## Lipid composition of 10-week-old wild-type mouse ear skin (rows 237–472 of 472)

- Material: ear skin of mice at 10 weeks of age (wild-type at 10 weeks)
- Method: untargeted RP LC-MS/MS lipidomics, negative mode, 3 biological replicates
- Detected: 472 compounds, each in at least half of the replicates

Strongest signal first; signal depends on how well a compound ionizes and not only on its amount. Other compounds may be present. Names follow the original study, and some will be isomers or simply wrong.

name,detected in
Cer 18:1;O2/20:0,3/3
PC 25:0_18:1,3/3
PG 18:2_18:2,3/3
LPE 18:1,3/3
LPC 18:1,3/3
PC P-18:0/20:4,3/3
FA 40:1,3/3
Cer 18:1;O2/30:0,3/3
Cer 18:0;O3/26:1;O,3/3
PS 18:1_22:6,3/3
Cer 22:0;O3/20:1;O,3/3
PC 18:0_22:5,3/3
CerEOS 72:5,3/3
SM 14:1;O2/21:0,3/3
PG 18:1_18:1,3/3
Cer 17:1;O2/34:1;O,3/3
PC 23:0_18:2,3/3
Cer 18:1;O2/27:0;O,3/3
CerEOS 71:5,3/3
HexCer 18:1;O2/20:0,3/3
PE 16:0_16:1,3/3
Cer 17:1;O2/22:0,3/3
PI 16:0_22:6,3/3
PG 16:0_18:2,3/3
PE P-17:0/18:1,3/3
FA 20:2,3/3
PS 20:0_18:2,3/3
HexCer 18:1;O2/16:0,3/3
PE 18:1_22:1,3/3
PE P-16:0/20:5,3/3
PC 20:2_20:4,3/3
FA 22:5,3/3
FA 20:3,3/3
PE 18:1_19:1,3/3
PC 24:1_18:2,3/3
CerEOS 72:3,3/3
PE P-18:0/20:3,3/3
FA 30:1,3/3
PC 22:1_18:2,3/3
Cer 18:2;O2/26:0;O,3/3
Cer 18:1;O2/18:0;O,3/3
PE P-15:0/18:1,3/3
PE P-15:0/20:4,3/3
PC P-16:0/18:1,3/3
PS 16:0_22:6,3/3
Cer 17:1;O2/26:1,3/3
CerEOS 61:3,3/3
PC P-16:0/16:0,3/3
CerEOS 68:4,3/3
LPC 23:0,3/3
SM 14:1;O2/23:0,3/3
Cer 18:1;O2/17:0;O,3/3
LPC 18:2,3/3
PC 17:0_20:4,3/3
PS 20:0_18:1,3/3
CerEOS 64:1,3/3
PE 22:0_20:4,3/3
PE 17:1_18:2,3/3
LPC 25:0,3/3
PG 18:2_22:6,3/3
PG 22:6_22:6,3/3
PC P-16:0/18:2,3/3
PC 15:0_16:1,3/3
Cer 18:0;O2/16:0,3/3
FAHFA 18:2/28:0,3/3
FA 29:0,3/3
PC P-16:0/22:6,3/3
Cer 18:1;O2/36:1,3/3
FA 31:0,3/3
PI 18:1_22:6,3/3
LPE 16:0,3/3
PC 18:1_22:1,3/3
PE 15:0_18:1,3/3
PI 18:0_22:4,3/3
PE 24:1_20:4,3/3
PC 19:1_18:2,3/3
LPC 26:0,3/3
Cer 18:0;O3/17:0,3/3
PC 19:0_18:2,3/3
FAHFA 18:2/36:0,3/3
Cer 18:0;O3/24:0;O,3/3
FA 28:1,3/3
PE 17:0_20:4,3/3
Cer 17:1;O2/30:0;O,3/3
Cer 18:1;O2/38:1,3/3
PE 15:0_18:2,3/3
PE P-20:0/22:6,3/3
PC 23:0_16:1,3/3
FAHFA 18:2/24:0,3/3
PE 22:1_20:4,3/3
SM 14:0;O2/26:0,3/3
FA 37:1,3/3
PG 18:0_18:1,3/3
PC 14:0_14:0,3/3
Cer 16:0;O2/16:0;O,3/3
PE 22:0_18:2,3/3
PE P-20:0/22:4,3/3
Cer 17:0;O3/16:0;O,3/3
Cer 18:0;O3/17:0;O,3/3
PI 18:1_22:5,3/3
PS 18:1_20:4,3/3
CerEOS 70:5,3/3
Cer 18:1;O2/18:1,3/3
FA 19:1,3/3
LPC 20:0,3/3
Cer 18:1;O2/32:0,3/3
PE 18:0_22:5,3/3
Cer 18:0;O3/22:0;O,3/3
PE P-17:0/22:6,3/3
HexCer 20:2;O2/24:0,3/3
FA 33:1,3/3
PC P-16:0/22:5,3/3
PE P-17:0/18:2,3/3
Cer 18:1;O2/32:2,3/3
Cer 18:1;O2/17:0,3/3
PG 16:1_18:1,3/3
Cer 18:2;O2/16:0,3/3
CerEOS 67:4,3/3
Cer 18:1;O2/20:0;O,3/3
PE P-15:0/18:2,3/3
PC 18:0_22:4,3/3
PC P-18:0/18:2,3/3
PI 16:1_18:2,3/3
FA 21:1,3/3
Cer 18:0;O2/18:0;O,3/3
PE P-17:0/22:5,3/3
PC 24:0_20:4,3/3
CerEOS 69:5,3/3
FA 25:1,3/3
PS 16:0_20:4,3/3
Cer 18:1;O2/34:1,3/3
PE 16:0_18:0,3/3
PE P-16:0/24:4,3/3
PC 16:1_18:3,3/3
OAHFA 18:1/40:1,3/3
PE P-17:0/22:4,3/3
FA 39:1,3/3
PE P-19:0/20:4,3/3
CerEOS 73:5,3/3
PC P-18:0/22:6,3/3
LPI 18:0,3/3
PE 18:0_20:3,3/3
Cer 18:1;O2/28:1,3/3
Cer 17:1;O2/32:0,3/3
PE P-14:0/20:4,3/3
PS 22:6_22:6,3/3
SM 22:2;O2/20:0,2/3
FA 42:1,3/3
LPE 20:4,3/3
Cer 17:1;O2/20:0,3/3
Cer 18:1;O2/32:1,3/3
Cer 18:1;O2/20:1,3/3
PG 20:4_22:6,3/3
PC P-18:0/18:1,3/3
Cer 18:2;O2/16:0;O,3/3
PE P-18:0/16:0,3/3
FAHFA 18:2/37:1,3/3
Cer 18:1;O2/30:1,3/3
LPC 16:1,3/3
LPE 18:2,3/3
Cer 18:0;O3/21:0,3/3
PS 16:0_16:1,3/3
PS 22:5_22:6,3/3
CerEOS 64:3,3/3
Cer 18:1;O2/22:1,3/3
FA 24:2,3/3
Cer 18:1;O2/34:0,3/3
PE P-16:0/16:0,3/3
FA 34:2,3/3
FA 44:1,3/3
FA 23:1,3/3
Cer 18:1;O2/14:0,3/3
FA 31:1,3/3
PE 16:0_16:0,3/3
CerEOS 62:3,3/3
LPC 24:1,3/3
Cer 18:0;O3/18:0,3/3
PE P-18:0/22:5,3/3
Cer 18:0;O3/20:0,3/3
CerEOS 62:1,3/3
PE P-15:0/22:6,3/3
Cer 18:0;O3/18:0;O,3/3
LPE 24:0,3/3
LPC 17:0,3/3
PG 22:5_22:6,3/3
SM 22:2;O2/22:1,3/3
PS 18:2_22:6,3/3
HexCer 18:1;O2/28:0,3/3
FAHFA 18:2/35:0,3/3
Cer 17:1;O2/36:1,3/3
LPG 24:0,3/3
LPE 22:6,3/3
PC P-18:0/22:4,3/3
LPS 18:0,3/3
LPI 20:4,3/3
Cer 18:1;O2/34:2,3/3
PE P-20:0/20:4,2/3
PC 18:2_24:2,3/3
PE 16:2_18:2,3/3
LPI 16:0,3/3
FA 16:2,3/3
LPC 21:0,3/3
LPG 18:1,3/3
LPG 18:2,3/3
Cer 17:0;O3/20:0,3/3
CerEOS 63:3,3/3
Cer 18:1;O2/22:0;O,3/3
FA 22:2,3/3
LPC 15:0,3/3
Cer 18:0;O3/20:0;O,3/3
FA 41:1,3/3
Cer 17:1;O2/20:1,3/3
LPC 20:1,3/3
LPI 18:1,3/3
LPG 22:6,3/3
LPC 22:6,3/3
Cer 17:1;O2/18:1,3/3
Cer 17:1;O2/20:0;O,3/3
PI 16:1_20:4,3/3
LPC 20:4,3/3
LPS 18:1,3/3
LPE 22:0,3/3
Cer 16:1;O2/22:0;O,3/3
LPC 14:0,3/3
LPG 16:0,3/3
LPC 20:2,3/3
Cer 18:0;O3/32:2,3/3
PG 20:5_22:6,3/3
Cer 18:1;O2/36:2,3/3
LPC 22:1,3/3
FA 26:2,3/3
LPI 18:2,3/3
FAHFA 20:4/18:1,3/3
Cer 18:1;O2/18:2,3/3
LPS 18:2,3/3
LPS 22:6,3/3